HEATR5B (HEAT repeat-containing protein 5B) in Homo sapiens (entries 1 to 212 of 425)

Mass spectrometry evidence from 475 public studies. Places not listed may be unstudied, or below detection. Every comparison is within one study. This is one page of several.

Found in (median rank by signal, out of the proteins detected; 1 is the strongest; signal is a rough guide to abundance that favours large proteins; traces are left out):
OCI-Ly1 cells: #770 of 7900 (1 study)
low-density neutrophils: #720 of 3200 (1 study)
THP-1 macrophages (Homo sapiens with Vaccinia virus): #1100 of 7200 (1 study)
head and neck squamous cell carcinoma tumor: #1300 of 9200 (1 study)
NCI-H1568 cells: #1200 of 7200 (1 study)
RC-K8 cells: #1300 of 7800 (1 study)
urothelial cells (Homo sapiens with BK polyomavirus): #1300 of 7500 (1 study)
D283 Med cells: #1500 of 9600 (1 study)
urothelial cells: #1400 of 7500 (1 study)
organotypic epidermis: #1300 of 6700 (1 study)
JJN-3 cells: #1500 of 8400 (1 study)
NCI-H929 cells: #1500 of 8500 (1 study)
renal proximal tubular epithelial cells (Homo sapiens with BK polyomavirus): #1500 of 7500 (1 study)
renal proximal tubular epithelial cells: #1500 of 7500 (1 study)
HCCLM3 cells: #1300 of 5800 (1 study)
tonsil: #1200 of 5000 (1 study)
BT-20 cells: #1600 of 8100 (1 study)
cultured breast cell line: #1500 of 6900 (1 study)
kidney cortex: #1400 of 6200 (1 study)
A549 cells (Homo sapiens with Simian adenovirus Y25 with Severe acute respiratory syndrome coronavirus 2): #1500 of 6400 (1 study)
MO3.13 cells: #740 of 1300 (1 study)
SCaBER cells: #1500 of 5400 (1 study)
kidney tubular epithelial cells: #2000 of 9200 (1 study)
BT-474 cells: #1600 of 6100 (3 studies, 1400 to 4700)
SK-MEL-28 cells: #2200 of 11000 (1 study)
NALM-6 cells: #1900 of 8100 (1 study)
prefrontal cortex: #2000 of 8500 (1 study)
SK-BR-3 cells: #1600 of 5600 (1 study)
kidney tubulointerstitium: #1800 of 6800 (1 study)
LS180 cells: #2300 of 11000 (1 study)
LNCaP AI cells: #1800 of 6700 (1 study)
bone marrow plasma cells: #1700 of 5900 (1 study)
1321N1 cells: #2400 of 11000 (1 study)
blood platelets: #1400 of 3700 (2 studies, 920 to 1900)
KBM-7 cells: #2000 of 7500 (1 study)
HPAC cells: #1800 of 6100 (1 study)
iPSC-derived dopaminergic neurons: #2200 of 8800 (1 study)
iPSC-derived neural cells: #2200 of 8300 (1 study)
lung: #2500 of 9800 (2 studies, 2300 to 2800)
chorionic villi: #1000 of 1500 (1 study)
GP2d cells: #2000 of 6200 (1 study)
COR-L24 cells: #2400 of 8500 (1 study)
TEX cells: #2200 of 6800 (1 study)
SNU-C5 cells (Homo sapiens with Escherichia coli): #2500 of 9100 (1 study)
breast tumor: #2000 of 5700 (2 studies, 1600 to 2400)
blood neutrophils: #1700 of 4100 (3 studies, 960 to 2200)
Caco-2 cells: #2100 of 6000 (4 studies, 1200 to 4100)
TT cells: #2400 of 8100 (1 study)
sperm: #1800 of 4500 (4 studies, 820 to 3500)
cultured cancer cells: #2500 of 8300 (1 study)
K029A cells: #2200 of 6600 (1 study)
mesenchymal stem cells: #2300 of 6900 (2 studies, 1700 to 2800)
CD34+ hematopoietic stem/progenitor cells: #2300 of 7000 (1 study)
iPSC-derived neuronal cells: #2400 of 7600 (1 study)
intestinal epithelial cell monolayers: #2100 of 5500 (1 study)
MDA-MB-231-LM2 cells: #2100 of 5600 (1 study)
decidua: #1200 of 1900 (1 study)
A-498 cells: #2500 of 7400 (1 study)
A549 cells (Homo sapiens with Influenza A virus): #2700 of 8600 (3 studies, 1200 to 4600)
SNU-C5 cells: #2600 of 8000 (1 study)
NCI-H2030 cells: #2300 of 6200 (1 study)
bone marrow mesenchymal stem cells: #2500 of 7100 (1 study)
A549-hACE2 cells: #2400 of 6700 (1 study)
lung microvascular endothelial cells: #2000 of 4600 (1 study)
trophoblast stem cells: #2000 of 4400 (1 study)
A549-hACE2 cells (Homo sapiens with Severe acute respiratory syndrome coronavirus 2): #2500 of 6700 (1 study)
SCC13 cells: #2000 of 4400 (1 study)
colorectal cancer organoids: #2400 of 6300 (2 studies, 1800 to 3000)
peripheral blood mononuclear cells: #2400 of 6100 (4 studies, 970 to 4600)
MRC-5 cells (Homo sapiens with Simian adenovirus Y25 with Severe acute respiratory syndrome coronavirus 2): #2400 of 5900 (1 study)
neutrophils: #1900 of 4000 (2 studies, 500 to 3400)
PANC-1 cells: #2700 of 7800 (3 studies, 2600 to 4200)
MDA-MB-468 cells: #2400 of 6200 (4 studies, 1500 to 3600)
MRC-5 cells: #2400 of 5900 (1 study)
kidney: #2300 of 5200 (2 studies, 2000 to 2600)
osteoblasts: #2600 of 7100 (1 study)
cancer-associated fibroblasts: #2500 of 6400 (1 study)
HFFF-TERT fibroblasts: #2600 of 6900 (2 studies, 2200 to 3000)
Ramos cells: #2600 of 6600 (3 studies, 2300 to 3700)
heart left ventricle: #2400 of 5300 (2 studies, 550 to 4200)
BT40 cells: #2200 of 4600 (1 study)
prostate cancer organoids: #2700 of 7100 (1 study)
Panc 10.05 cells: #2400 of 5500 (1 study)
Hep3B2.1-7 cells: #2700 of 6600 (1 study)
AsPC-1 cells: #2400 of 5300 (2 studies, 2300 to 2500)
giant cell tumor of bone cells: #2800 of 7000 (1 study)
metastatic pancreatic ductal adenocarcinoma tumor: #2700 of 7000 (1 study)
T2 cells: #2300 of 4700 (1 study)
U2OS cells: #2800 of 7000 (10 studies, middle half 2400 to 3900)
liver sinusoidal endothelial cells: #2700 of 6800 (1 study)
mammary xenograft tumor (Homo sapiens with Mus musculus): #3000 of 8100 (1 study)
HaCaT cells (Homo sapiens with Human alphaherpesvirus 1): #2500 of 5800 (1 study)
A673 cells: #2600 of 5900 (2 studies, 1800 to 3300)
osteosarcoma cells: #2800 of 7100 (1 study)
cortical organoids: #2600 of 6100 (1 study)
prostate tumor orthograft (Homo sapiens with Mus musculus): #1800 of 3100 (1 study)
HFFF-TERT fibroblasts (Homo sapiens with Vaccinia virus): #2800 of 6900 (2 studies, 2400 to 3100)
A549 cells (Homo sapiens with Human adenovirus C serotype 5): #2500 of 5600 (1 study)
NCI-H292 cells: #2600 of 6000 (1 study)
enteroids: #2700 of 6300 (1 study)
AML blasts: #2600 of 5800 (2 studies, 2500 to 2700)
white matter: #2900 of 6900 (1 study)
skeletal muscle fibers: #2000 of 3200 (1 study)
LM2 cells: #3000 of 7400 (1 study)
synovial membrane: #2900 of 7000 (1 study)
pancreatic islets: #2400 of 4700 (1 study)
peripheral blood leukocytes: #2200 of 4100 (1 study)
EOL-1 cells: #2700 of 5900 (1 study)
SNU-423 cells: #2800 of 6600 (1 study)
dermal microvascular endothelial cells: #2900 of 6700 (2 studies, 1200 to 4500)
iPSC-derived microglia: #2900 of 6700 (2 studies, 2100 to 3600)
U1 cells (Homo sapiens with Human immunodeficiency virus 1): #2800 of 6400 (1 study)
naive T cells: #2600 of 5400 (1 study)
mesangial cells: #2900 of 6800 (1 study)
keratinocytes: #2300 of 4200 (2 studies, 2000 to 2600)
CD8+ T cell clones: #1900 of 2800 (1 study)
ML-2 cells: #2700 of 5800 (1 study)
fibroblasts (Homo sapiens with Murine respirovirus): #3100 of 7300 (1 study)
A549 cells (Homo sapiens with Influenza B virus): #2600 of 5300 (1 study)
MCF7 and T47D cells: #3100 of 7400 (1 study)
T47D cells: #2900 of 6200 (2 studies, 1900 to 3900)
U-937 cells: #2900 of 6400 (3 studies, 2700 to 3000)
bone marrow mesenchymal stromal cells: #2800 of 5800 (1 study)
TIG-3 cells: #3000 of 6700 (1 study)
platelets: #2100 of 3300 (2 studies, 1800 to 2400)
tumor: #2900 of 6200 (1 study)
JeKo-1 cells: #2800 of 5500 (1 study)
esophagus: #2900 of 6000 (1 study)
SEM cells: #3300 of 8100 (1 study)
OE33 cells: #2500 of 4600 (2 studies, 1300 to 3700)
colorectal tumor: #3700 of 10000 (1 study)
Mono-Mac-6 cells: #2900 of 6000 (1 study)
chronic lymphocytic leukemia cells: #2300 of 3800 (3 studies, 1700 to 2800)
MCF-7 cells: #3200 of 7200 (15 studies, middle half 2600 to 3900)
MM.1S cells: #3000 of 6400 (6 studies, 520 to 3800)
fibroblasts: #3200 of 7300 (3 studies, 3100 to 4300)
monocyte-derived mature dendritic cells (Homo sapiens with Human alphaherpesvirus 1): #2400 of 3900 (1 study)
SKM-1 cells: #2900 of 6000 (1 study)
umbilical vein endothelial cells: #2900 of 5900 (2 studies, 2300 to 3500)
colon mucosa: #2700 of 4900 (1 study)
placenta barrier model: #3200 of 7000 (1 study)
VCaP cells: #3000 of 6300 (2 studies, 2300 to 3700)
SW1990 cells: #3200 of 7000 (1 study)
HL-60 cells: #2900 of 5700 (3 studies, 2300 to 3300)
colon organoids: #2800 of 5400 (2 studies, 820 to 4800)
SD-1 cells: #2900 of 5700 (1 study)
PLB-985 cells: #3000 of 5900 (1 study)
THP-1 cells: #3000 of 6100 (7 studies, 2700 to 3800)
kidney tubules: #2700 of 5000 (1 study)
peripheral blood leukemia cells: #2900 of 5600 (3 studies, 2700 to 3300)
22Rv1 cells: #3000 of 6000 (4 studies, 2200 to 3700)
HMy2.C1R cells: #3400 of 7700 (1 study)
MEL202 R625G-DEG cells: #3500 of 7900 (1 study)
iPSC-derived astrocytes (Homo sapiens with JC polyomavirus): #3400 of 7600 (1 study)
pancreatic neuroendocrine neoplasm: #3200 of 7000 (1 study)
induced neurons: #3400 of 7600 (3 studies, 3200 to 4300)
mature monocyte-derived dendritic cells (Homo sapiens with human herpesvirus 2): #2400 of 3800 (1 study)
SW480 and SW620 cells: #2400 of 3700 (1 study)
KG-1a cells: #3000 of 6000 (1 study)
MOLM-13 cells: #3000 of 5800 (3 studies, 1400 to 4200)
iPSC-derived endothelial cells: #3200 of 6700 (1 study)
OCI-AML3 cells: #3100 of 6000 (1 study)
LP-1 cells: #3500 of 8100 (1 study)
SH-SY5Y cells: #3500 of 8000 (10 studies, middle half 3000 to 4300)
monocyte-derived macrophages: #3000 of 5800 (2 studies, 2700 to 3300)
UT-7 cells: #3000 of 5900 (1 study)
NB4 cells: #3100 of 6000 (1 study)
MM6 cells: #3000 of 5900 (1 study)
HFFF-TERT fibroblasts (Homo sapiens with human cytomegalovirus): #3400 of 7300 (1 study)
glioblastoma cells: #3700 of 8700 (2 studies, 2800 to 4500)
HEL92.1.7 cells: #3000 of 5800 (1 study)
Huh7 cells (Homo sapiens with Severe acute respiratory syndrome coronavirus 2): #3500 of 7600 (1 study)
synovial fibroblasts: #3100 of 6000 (1 study)
LS1034 cells: #3500 of 7900 (1 study)
KYSE-270 cells: #3600 of 8300 (1 study)
Huh7 cells: #3400 of 7200 (6 studies, 890 to 3900)
MAST109 cells: #3700 of 8700 (1 study)
OCI-AML5 cells: #3100 of 5900 (1 study)
diffuse intrinsic pontine glioma cells: #2500 of 3800 (1 study)
monocyte-derived mature dendritic cells (Homo sapiens with Human alphaherpesvirus 2): #2500 of 3900 (1 study)
HFFF2 cells (Homo sapiens with Human betaherpesvirus 5): #3300 of 6800 (1 study)
KG-1 cells: #3100 of 6000 (1 study)
OCI-AML2 cells: #3100 of 6100 (1 study)
MIA PaCa-2 cells: #3300 of 7000 (3 studies, 2500 to 5500)
HCT116 cells: #3300 of 6900 (12 studies, middle half 2800 to 4100)
SIG-M5 cells: #3100 of 5800 (1 study)
KM12L4a cells: #3000 of 5600 (1 study)
cancer cell lines: #3400 of 6900 (2 studies, 2300 to 4500)
soleus muscle: #3100 of 5800 (1 study)
bronchial epithelial cells (Homo sapiens with Severe acute respiratory syndrome-related coronavirus): #3000 of 5400 (1 study)
skin organoid epidermis: #3400 of 7100 (1 study)
Calu-3 cells (Homo sapiens with Severe acute respiratory syndrome coronavirus 2): #3500 of 7400 (4 studies, 2600 to 4400)
HaCaT cells: #3800 of 8400 (3 studies, 2600 to 5100)
QH cells: #2400 of 3500 (1 study)
RS4;11 cells: #3100 of 5800 (1 study)
THP-1 macrophages: #3100 of 5500 (3 studies, 1000 to 3700)
ERα-CALUX cells: #2800 of 4700 (1 study)
ARPE-19 cells: #3800 of 8300 (1 study)
memory T cells: #3100 of 5500 (1 study)
SET-2 cells: #3200 of 5900 (1 study)
mature monocyte-derived dendritic cells (Homo sapiens with human herpesvirus 1): #2500 of 3800 (1 study)
K562 cells: #3500 of 7200 (14 studies, middle half 2800 to 4600)
fibroblasts (Homo sapiens with Human betaherpesvirus 5): #3400 of 6900 (1 study)
liver: #3600 of 7500 (2 studies, 3400 to 3800)
Ishikawa cells: #3400 of 6800 (1 study)
HMC3 cells: #3800 of 8200 (1 study)
pancreatic tumor: #3800 of 8200 (2 studies, 3300 to 4300)
intestinal organoid monolayers (Homo sapiens with microbial community): #3300 of 6300 (1 study)
OECM-1 cells: #3400 of 6700 (1 study)
mature monocyte-derived dendritic cells: #2600 of 3800 (1 study)
Ewing sarcoma cells: #3600 of 7300 (1 study)
bronchial epithelial cells (Homo sapiens with Severe acute respiratory syndrome coronavirus 2): #3100 of 5400 (1 study)